== Canis lupus IlvB acetolactate synthase like (ILVBL) [F1Q255] ==

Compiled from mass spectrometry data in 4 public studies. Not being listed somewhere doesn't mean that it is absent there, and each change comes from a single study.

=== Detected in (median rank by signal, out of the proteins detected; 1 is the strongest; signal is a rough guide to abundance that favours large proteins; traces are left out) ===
endothelial colony-forming cells: rank 930 of 7200 (1 study)
mammary tumor: rank 1100 of 2000 (1 study)

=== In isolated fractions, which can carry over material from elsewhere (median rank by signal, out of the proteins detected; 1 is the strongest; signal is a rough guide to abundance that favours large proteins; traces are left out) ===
jejunum, mucus: rank 540 of 3500 (1 study)
duodenum, mucus: rank 540 of 3300 (1 study)
ileum, mucus: rank 540 of 3100 (1 study)
cecum, mucus: rank 760 of 2700 (1 study)
distal colon, mucus: rank 930 of 3600 (1 study)

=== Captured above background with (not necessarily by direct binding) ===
claudin 15 pull-down vs GFP alone, in anti-GFP pull-downs from MDCK-C7 cells expressing tagged human claudins or GFP: 2.3x (n=4)
claudin 18.1 pull-down vs GFP alone, in anti-GFP pull-downs from MDCK-C7 cells expressing tagged human claudins or GFP: 2.8x (n=4)
claudin 18.2 pull-down vs GFP alone, in anti-GFP pull-downs from MDCK-C7 cells expressing tagged human claudins or GFP: 8x (n=4)